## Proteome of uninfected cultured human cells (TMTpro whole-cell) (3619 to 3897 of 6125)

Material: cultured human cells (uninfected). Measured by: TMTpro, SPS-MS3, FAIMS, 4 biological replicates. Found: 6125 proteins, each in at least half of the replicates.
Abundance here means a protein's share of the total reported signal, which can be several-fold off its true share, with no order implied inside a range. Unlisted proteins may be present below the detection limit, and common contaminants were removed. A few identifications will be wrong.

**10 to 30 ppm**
Actin-related protein 10 (ACTR10) [Q9NZ32]; Actin-related protein 8 (ACTR8) [Q9H981]; Gamma-adducin (ADD3) [Q9UEY8]; Agrin (AGRN) [O00468]; Ankyrin repeat domain-containing protein 17 (ANKRD17) [O75179]; Ankyrin repeat domain-containing protein 27 (ANKRD27) [Q96NW4]; Rho guanine nucleotide exchange factor 11 (ARHGEF11) [O15085]; AT-rich interactive domain-containing protein 4B (ARID4B) [Q4LE39]; ADP-ribosylation factor-like protein 3 (ARL3) [P36405]; Armadillo repeat-containing X-linked protein 3 (ARMCX3) [Q9UH62]; Aryl hydrocarbon receptor nuclear translocator (ARNT) [P27540]; Phospholipid-transporting ATPase IH (ATP11A) [P98196]; Polyamine-transporting ATPase 13A3 (ATP13A3) [Q9H7F0]; V-type proton ATPase subunit d 1 (ATP6V0D1) [P61421]; Beta-1,4-galactosyltransferase 1 (B4GALT1) [P15291]; BPTF-associated chromatin complex component 1 (BACC1) [Q8IXM2]; BAG family molecular chaperone regulator 4 (BAG4) [O95429]; Ubiquitin carboxyl-terminal hydrolase BAP1 (BAP1) [Q92560]; Bcl-2-like protein 13 (BCL2L13) [Q9BXK5]; BEN domain-containing protein 3 (BEND3) [Q5T5X7]; Biogenesis of lysosome-related organelles complex 1 subunit 4 (BLOC1S4) [Q9NUP1]; Serine hydrolase BPHL (BPHL) [Q86WA6]; Nuclear nucleic acid-binding protein C1D (C1D) [Q13901].
Uncharacterized protein C1orf198 (C1orf198) [Q9H425]; Calcium-binding and coiled-coil domain-containing protein 2 (CALCOCO2) [Q13137]; Calcium/calmodulin-dependent protein kinase type 1D (CAMK1D/CAMK1) [Q8IU85]; Calmodulin-regulated spectrin-associated protein 2 (CAMSAP2) [Q08AD1]; Adenylyl cyclase-associated protein 2 (CAP2) [P40123]; 3-oxoacyl-[acyl-carrier-protein] reductase (CBR4) [Q8N4T8]; Coiled-coil domain-containing protein 43 (CCDC43) [Q96MW1]; Coiled-coil domain-containing protein 50 (CCDC50) [Q8IVM0]; Cyclin-K (CCNK) [O75909]; CD109 antigen (CD109) [Q6YHK3]; CD99 antigen-like protein 2 (CD99L2) [Q8TCZ2]; Anaphase-promoting complex subunit CDC26 (CDC26) [Q8NHZ8]; Cell division control protein 6 homolog (CDC6) [Q99741]; Cell division cycle 7-related protein kinase (CDC7) [O00311]; Cyclin-dependent kinase 2-associated protein 1 (CDK2AP1/CDK2AP2) [O14519]; Cyclin-dependent kinase 8 (CDK8) [P49336]; Centrosome-associated protein CEP250 (CEP250) [Q9BV73]; Protein cholesin (CHLSN) [Q9BRJ6]; Chromatin accessibility complex protein 1 (CHRAC1) [Q9NRG0]; Chromosome transmission fidelity protein 8 homolog (CHTF8) [P0CG13]; CLK4-associating serine/arginine rich protein (CLASRP) [Q8N2M8]; Calmegin (CLGN) [O14967]; CAP-Gly domain-containing linker protein 2 (CLIP2) [Q9UDT6].
Conserved oligomeric Golgi complex subunit 2 (COG2) [Q14746]; Collagen alpha-1(XVI) chain (COL16A1) [Q07092]; Catechol O-methyltransferase domain-containing protein 1 (COMTD1) [Q86VU5]; COP9 signalosome complex subunit 7b (COPS7B) [Q9H9Q2]; Ubiquinone biosynthesis monooxygenase COQ6, mitochondrial (COQ6) [Q9Y2Z9]; Coronin-2A (CORO2A) [Q92828]; Cytochrome c oxidase assembly protein COX20, mitochondrial (COX20) [Q5RI15]; Cleavage and polyadenylation specificity factor subunit 4 (CPSF4) [O95639]; CREB-binding protein (CREBBP) [Q92793]; Cystatin-C (CST3) [P01034]; Dipeptidyl peptidase 1 (CTSC) [P53634]; Cullin-1 (CUL1) [Q13616]; Spliceosome-associated protein CWC27 homolog (CWC27) [Q6UX04]; Coxsackievirus and adenovirus receptor (CXADR) [P78310]; Cytoplasmic FMR1-interacting protein 1 (CYFIP1) [Q7L576]; DENN domain-containing protein 4C (DENND4C) [Q5VZ89]; Decreased expression in renal and prostate cancer protein (DERPC) [P0CG12]; Deoxyhypusine synthase (DHPS) [P49366]; Dehydrogenase/reductase SDR family member 7 (DHRS7) [Q9Y394]; Dehydrogenase/reductase SDR family member 7B (DHRS7B) [Q6IAN0]; Disco-interacting protein 2 homolog B (DIP2B) [Q9P265]; DmX-like protein 2 (DMXL2/DMXL1) [Q8TDJ6]; DNA (cytosine-5)-methyltransferase 3B (DNMT3B) [Q9UBC3].
Aspartyl aminopeptidase (DNPEP) [Q9ULA0]; Protein Dr1 (DR1) [Q01658]; Dynein light chain roadblock-type 1 (DYNLRB1/DYNLRB2) [Q9NP97]; Enhancer of mRNA-decapping protein 3 (EDC3) [Q96F86]; Eukaryotic translation initiation factor 4E transporter (EIF4ENIF1) [Q9NRA8]; Echinoderm microtubule-associated protein-like 3 (EML3) [Q32P44]; Band 4.1-like protein 1 (EPB41L1) [Q9H4G0]; Epithelial cell adhesion molecule (EPCAM) [P16422]; Ephrin type-A receptor 2 (EPHA2) [P29317]; 3'-5' exoribonuclease 1 (ERI1) [Q8IV48]; Exocyst complex component 8 (EXOC8) [Q8IYI6]; 40-kDa huntingtin-associated protein (F8A1) [P23610]; Glycosaminoglycan xylosylkinase (FAM20B) [O75063]; Protein FAM91A1 (FAM91A1) [Q658Y4]; Fibrillin-1 (FBN1) [P35555]; Mitochondrial fission 1 protein (FIS1) [Q9Y3D6]; FLYWCH-type zinc finger-containing protein 1 (FLYWCH1) [Q4VC44]; Growth arrest-specific protein 1 (GAS1) [P54826]; Glutamate--cysteine ligase catalytic subunit (GCLC) [P48506]; ATPase GET3 (GET3) [O43681]; Glutaredoxin-2, mitochondrial (GLRX2) [Q9NS18]; Guanine nucleotide-binding protein subunit beta-4 (GNB4) [Q9HAV0]; Guanine nucleotide-binding protein G(I)/G(S)/G(O) subunit gamma-10 (GNG10) [P50151].
GPALPP motifs-containing protein 1 (GPALPP1) [Q8IXQ4]; Vasculin (GPBP1) [Q86WP2]; Transmembrane glycoprotein NMB (GPNMB) [Q14956]; Protein GPR107 (GPR107) [Q5VW38]; Beta-adrenergic receptor kinase 1 (GRK2/GRK3) [P25098]; G protein-coupled receptor kinase 6 (GRK6) [P43250]; General transcription factor IIH subunit 1 (GTF2H1) [P32780]; General transcription factor II-I repeat domain-containing protein 1 (GTF2IRD1) [Q9UHL9]; Beta-glucuronidase (GUSB) [P08236]; Very-long-chain (3R)-3-hydroxyacyl-CoA dehydratase 2 (HACD2) [Q6Y1H2]; 3-hydroxyisobutyrate dehydrogenase, mitochondrial (HIBADH) [P31937]; Histone PARylation factor 1 (HPF1) [Q9NWY4]; (3R)-3-hydroxyacyl-CoA dehydrogenase (HSD17B8) [Q92506]; Heat shock 70 kDa protein 14 (HSPA14) [Q0VDF9]; Huntingtin-interacting protein K (HYPK) [Q9NX55]; Iron-sulfur cluster assembly factor IBA57, mitochondrial (IBA57) [Q5T440]; Interferon-related developmental regulator 1 (IFRD1) [O00458]; Immunoglobulin-binding protein 1 (IGBP1) [P78318]; Interleukin-6 receptor subunit beta (IL6ST) [P40189]; Integrator complex subunit 10 (INTS10) [Q9NVR2]; Dynein regulatory complex protein 10 (IQCD) [Q96DY2]; Integrin alpha-2 (ITGA2) [P17301]; Centromere protein R (ITGB3BP) [Q13352].
Influenza virus NS1A-binding protein (IVNS1ABP) [Q9Y6Y0]; Protein Jade-1 (JADE1) [Q6IE81]; Probable JmjC domain-containing histone demethylation protein 2C (JMJD1C) [Q15652]; Lysine-specific demethylase 5C (KDM5C) [P41229]; Uncharacterized protein KIAA1143 (KIAA1143) [Q96AT1]; Kinesin-like protein KIF3B (KIF3B) [O15066]; Inactive histone-lysine N-methyltransferase 2E (KMT2E) [Q8IZD2]; Importin subunit alpha-7 (KPNA6) [O60684]; Protein lin-54 homolog (LIN54) [Q6MZP7]; Leucine-rich melanocyte differentiation-associated protein (LRMDA) [Q9H2I8]; Leucine-rich repeat and WD repeat-containing protein 1 (LRWD1) [Q9UFC0]; U7 snRNA-associated Sm-like protein LSm11 (LSM11) [P83369]; U6 snRNA-associated Sm-like protein LSm5 (LSM5) [Q9Y4Y9]; Lymphocyte antigen 6K (LY6K) [Q17RY6]; Mitotic spindle assembly checkpoint protein MAD2A (MAD2L1) [Q13257]; Mitochondrial assembly of ribosomal large subunit protein 1 (MALSU1) [Q96EH3]; Mannosyl-oligosaccharide 1,2-alpha-mannosidase IB (MAN1A2) [O60476]; Microspherule protein 1 (MCRS1) [Q96EZ8]; Mediator of RNA polymerase II transcription subunit 14 (MED14) [O60244]; Mediator of RNA polymerase II transcription subunit 26 (MED26) [O95402]; Mediator of RNA polymerase II transcription subunit 9 (MED9) [Q9NWA0]; Histidine protein methyltransferase 1 homolog (METTL18) [O95568]; rRNA methyltransferase 1, mitochondrial (MRM1) [Q6IN84].
Large ribosomal subunit protein uL18m (MRPL18) [Q9H0U6]; Large ribosomal subunit protein mL52 (MRPL52) [Q86TS9]; Small ribosomal subunit protein uS11m (MRPS11) [P82912]; Small ribosomal subunit protein bS18m (MRPS18C) [Q9Y3D5]; Male-specific lethal 1 homolog (MSL1) [Q68DK7]; Metal-response element-binding transcription factor 2 (MTF2) [Q9Y483]; Mitochondrial fission regulator 1 (MTFR1) [Q15390]; Myotubularin-related protein 9 (MTMR9) [Q96QG7]; Unconventional myosin-IXb (MYO9B) [Q13459]; Next to BRCA1 gene 1 protein (NBR1) [Q14596]; Nuclear cap-binding protein subunit 1 (NCBP1) [Q09161]; Protein NCBP2AS2 (NCBP2AS2) [Q69YL0]; Nck-associated protein 1 (NCKAP1) [Q9Y2A7]; E3 ubiquitin-protein ligase NEDD4 (NEDD4) [P46934]; Nuclear factor 1 B-type (NFIB) [O00712]; Nuclear factor 1 (NFIX) [C9JWJ8]; Protein NipSnap homolog 3A (NIPSNAP3A) [Q9UFN0]; Deaminated glutathione amidase (NIT1) [Q86X76]; Nitric oxide-associated protein 1 (NOA1) [Q8NC60]; Nucleolar MIF4G domain-containing protein 1 (NOM1) [Q5C9Z4]; Neurogenic locus notch homolog protein 1 (NOTCH1) [P46531]; Protein NPAT (NPAT) [Q14207]; Neuroplastin (NPTN) [Q9Y639].
Non-structural maintenance of chromosomes element 3 homolog (NSMCE3) [Q96MG7]; Cancer-related nucleoside-triphosphatase (NTPCR) [Q9BSD7]; NudC domain-containing protein 1 (NUDCD1) [Q96RS6]; Acyl-coenzyme A diphosphatase NUDT19 (NUDT19) [A8MXV4]; Inositol polyphosphate 5-phosphatase OCRL (OCRL) [Q01968]; Protein odr-4 homolog (ODR4) [Q5SWX8]; Oxysterol-binding protein-related protein 3 (OSBPL3) [Q9H4L5]; Oxysterol-binding protein-related protein 9 (OSBPL9) [Q96SU4]; tRNA N6-adenosine threonylcarbamoyltransferase (OSGEP) [Q9NPF4]; 3-oxoacyl-[acyl-carrier-protein] synthase, mitochondrial (OXSM) [Q9NWU1]; Polyadenylate-binding protein-interacting protein 1 (PAIP1) [Q9H074]; PAX3- and PAX7-binding protein 1 (PAXBP1) [Q9Y5B6]; Programmed cell death protein 2-like (PDCD2L) [Q9BRP1]; Programmed cell death protein 7 (PDCD7) [Q8N8D1]; Phosphopentomutase (PGM2) [Q96G03]; Progesterone-induced-blocking factor 1 (PIBF1) [Q8WXW3]; Phosphoinositide 3-kinase regulatory subunit 4 (PIK3R4) [Q99570]; Protein PIMREG (PIMREG) [Q9BSJ6]; Peptidyl-prolyl cis-trans isomerase NIMA-interacting 1 (PIN1) [Q13526]; Putative PIP5K1A and PSMD4-like protein (PIPSL) [A2A3N6]; Plasminogen receptor (KT) (PLGRKT) [Q9HBL7]; Arginine/serine-rich protein PNISR (PNISR) [Q8TF01]; Patatin-like phospholipase domain-containing protein 4 (PNPLA4) [P41247].
DNA-directed RNA polymerases I and III subunit RPAC2 (POLR1D) [P0DPB6]; DNA-directed RNA polymerase I subunit RPA43 (POLR1F) [Q3B726]; DNA-directed RNA polymerase III subunit RPC2 (POLR3B) [Q9NW08]; Serine/threonine-protein phosphatase 2A 55 kDa regulatory subunit B alpha isoform (PPP2R2A) [P63151]; Serine/threonine-protein phosphatase 4 regulatory subunit 2 (PPP4R2) [Q9NY27]; PRA1 family protein 2 (PRAF2) [O60831]; Proline-rich protein 12 (PRR12) [Q9ULL5]; 26S proteasome non-ATPase regulatory subunit 10 (PSMD10) [O75832]; Prostaglandin G/H synthase 2 (PTGS2) [P35354]; Paxillin (PXN) [P49023]; Queuosine 5'-phosphate N-glycosylase/hydrolase (QNG1) [Q5T6V5]; Ras-related protein Rab-10 (RAB10) [P61026]; Rab11 family-interacting protein 5 (RAB11FIP5) [Q9BXF6]; Ras-related protein Rab-3D (RAB3D) [O95716]; Rab GTPase-binding effector protein 1 (RABEP1) [Q15276]; RB1-inducible coiled-coil protein 1 (RB1CC1) [Q8TDY2]; RNA-binding protein 42 (RBM42) [Q9BTD8]; Roquin-2 (RC3H2) [Q9HBD1]; Protein RER1 (RER1) [O15258]; MHC class II regulatory factor RFX1 (RFX1) [P22670]; Mitochondrial Rho GTPase 1 (RHOT1) [Q8IXI2]; Rapamycin-insensitive companion of mTOR (RICTOR) [Q6R327]; E3 ubiquitin-protein ligase RNF168 (RNF168) [Q8IYW5].
Ribosomal protein eL22-like (RPL22L1) [Q6P5R6]; Ribonuclease P protein subunit p25-like protein (RPP25L) [Q8N5L8]; Ribosomal protein S6 kinase beta-2 (RPS6KB2) [Q9UBS0]; Ribonucleoside-diphosphate reductase subunit M2 (RRM2) [P31350]; Sterile alpha motif domain-containing protein 1 (SAMD1) [Q6SPF0]; Histone deacetylase complex subunit SAP30 (SAP30) [O75446]; Secretory carrier-associated membrane protein 2 (SCAMP2) [O15127]; Sentrin-specific protease 3 (SENP3) [Q9H4L4]; N-sulphoglucosamine sulphohydrolase (SGSH) [P51688]; NAD-dependent protein deacylase sirtuin-6 (SIRT6) [Q8N6T7]; Superkiller complex protein 3 (SKIC3) [Q6PGP7]; SLAIN motif-containing protein 2 (SLAIN2) [Q9P270]; Adenosine 3'-phospho 5'-phosphosulfate transporter 1 (SLC35B2) [Q8TB61]; Sorting nexin-27 (SNX27) [Q96L92]; Sorting nexin-4 (SNX4) [O95219]; Sperm-associated antigen 5 (SPAG5) [Q96R06]; Spermatogenesis-associated serine-rich protein 2 (SPATS2) [Q86XZ4]; Signal peptidase complex subunit 3 (SPCS3) [P61009]; Spindlin-2B (SPIN2B/SPIN2A) [Q9BPZ2]; SRSF protein kinase 2 (SRPK2) [P78362]; Metalloreductase STEAP3 (STEAP3) [Q658P3]; Syntaxin-18 (STX18) [Q9P2W9]; Sin3 histone deacetylase corepressor complex component SDS3 (SUDS3) [Q9H7L9].
Surfeit locus protein 2 (SURF2) [Q15527]; TGF-beta-activated kinase 1 and MAP3K7-binding protein 1 (TAB1) [Q15750]; Transcriptional adapter 3 (TADA3) [O75528]; Transcription initiation factor TFIID subunit 9B (TAF9B) [Q9HBM6]; TBC1 domain family member 10B (TBC1D10B) [Q4KMP7]; TBC1 domain family member 15 (TBC1D15) [Q8TC07]; Calcineurin B homologous protein 3 (TESC) [Q96BS2]; Transcription factor AP-2-alpha (TFAP2A/TFAP2B/TFAP2E) [P05549]; Transforming growth factor beta-1 proprotein (TGFB1) [P01137]; Mitochondrial import inner membrane translocase subunit Tim10 B (TIMM10B) [Q9Y5J6]; Mitochondrial import inner membrane translocase subunit Tim8 A (TIMM8A) [O60220]; Transmembrane emp24 domain-containing protein 7 (TMED7) [Q9Y3B3]; Transmembrane protein 106B (TMEM106B) [Q9NUM4]; Transmembrane protein 132A (TMEM132A) [Q24JP5]; Tumor necrosis factor alpha-induced protein 2 (TNFAIP2) [Q03169]; Target of Myb1 membrane trafficking protein (TOM1) [O60784]; TRAF-type zinc finger domain-containing protein 1 (TRAFD1) [O14545]; E3 ubiquitin-protein ligase TRIM11 (TRIM11) [Q96F44]; E3 ubiquitin-protein ligase TRIM32 (TRIM32) [Q13049]; E3 ubiquitin-protein ligase TRIM47 (TRIM47) [Q96LD4]; Activating signal cointegrator 1 (TRIP4) [Q15650]; Mitochondrial tRNA-specific 2-thiouridylase 1 (TRMU) [O75648]; Peroxisomal leader peptide-processing protease (TYSND1) [Q2T9J0].
Ubiquitin-associated domain-containing protein 2 (UBAC2) [Q8NBM4]; Ubiquitin-conjugating enzyme E2 C (UBE2C) [O00762]; UBX domain-containing protein 4 (UBXN4) [Q92575]; Ufm1-specific protease 2 (UFSP2) [Q9NUQ7]; Regulator of nonsense transcripts 2 (UPF2) [Q9HAU5]; Ubiquitin carboxyl-terminal hydrolase 15 (USP15) [Q9Y4E8]; Ubiquitin carboxyl-terminal hydrolase 20 (USP20) [Q9Y2K6]; Ubiquitin carboxyl-terminal hydrolase 3 (USP3) [Q9Y6I4]; Vang-like protein 1 (VANGL1) [Q8TAA9]; Deubiquitinating protein VCPIP1 (VCPIP1) [Q96JH7]; Vascular endothelial zinc finger 1 (VEZF1) [Q14119]; Vezatin (VEZT) [Q9HBM0]; Vacuolar ATPase assembly protein VMA22 (VMA22) [Q96NT0]; WD repeat-containing protein 44 (WDR44) [Q5JSH3]; WW domain-containing transcription regulator protein 1 (WWTR1) [Q9GZV5]; Xaa-Pro aminopeptidase 3 (XPNPEP3) [Q9NQH7]; Threonylcarbamoyl-AMP synthase (YRDC) [Q86U90]; Zinc finger CCHC domain-containing protein 7 (ZCCHC7) [Q8N3Z6]; Zinc finger E-box-binding homeobox 1 (ZEB1) [P37275]; Zinc finger protein 62 homolog (ZFP62) [Q8NB50]; Zinc finger protein 143 (ZNF143) [P52747]; BUB3-interacting and GLEBS motif-containing protein ZNF207 (ZNF207) [O43670]; Zinc finger protein 24 (ZNF24) [P17028].
Zinc finger protein 592 (ZNF592) [Q92610]; Zinc finger protein 830 (ZNF830) [Q96NB3]; Zinc-regulated GTPase metalloprotein activator 1A (ZNG1A/ZNG1B) [Q9BRT8].